5,6-Dihydrouridine

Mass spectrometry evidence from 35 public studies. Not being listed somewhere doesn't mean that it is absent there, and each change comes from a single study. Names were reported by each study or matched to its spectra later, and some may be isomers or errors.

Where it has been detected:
blood plasma (Homo sapiens)  11 studies
blood plasma (Mus musculus)  3 studies
blood serum (Mus musculus)  3 studies
skeletal muscle (Bos taurus)  2 studies
blood serum (Homo sapiens)  2 studies
urine (Homo sapiens)  2 studies
colon contents (Mus musculus)  2 studies
cecal contents (Mus musculus)  2 studies
right ventricle (Rattus norvegicus)  2 studies
edible part (Allium cepa)  1 study
edible part (Allium sativum)  1 study
MDCK cells (Canis lupus familiaris)  1 study
blood serum (Homo sapiens with Plasmodium falciparum)  1 study
cerebrospinal fluid (Homo sapiens)  1 study
edible part (Lactuca sativa)  1 study
feces (Mus musculus)  1 study
blood plasma (Mus musculus with Plasmodium chabaudi)  1 study
cecum (Mus musculus with Escherichia coli)  1 study
cecum (Mus musculus)  1 study
spleen B cells (Mus musculus)  1 study
cultured kidney cells (Mus musculus)  1 study
heart (Mus musculus)  1 study
colon mucosa (Mus musculus)  1 study
stomach contents (Mus musculus)  1 study
proximal small intestine contents (Mus musculus)  1 study
mid small intestine contents (Mus musculus)  1 study
distal small intestine contents (Mus musculus)  1 study
bronchoalveolar lavage fluid (Mus musculus)  1 study
edible part (Ocimum basilicum)  1 study
rumen fluid (Ovis aries)  1 study
hippocampus (Rattus norvegicus)  1 study
blood plasma (Rattus norvegicus)  1 study
edible part (Solanum lycopersicum)  1 study
edible part (Spinacia oleracea)  1 study
edible part (Zea mays)  1 study
feces (microbial community with Homo sapiens)  1 study

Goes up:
caecal contents of adult male conventional C57BL/6J mice | restraint stress (collected 45 min later) vs naive | 1.6× (n=7)

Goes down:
luminal contents of the distal small intestine of C57BL/6 mice | amoxicillin vs vehicle | 1.7× (n=6)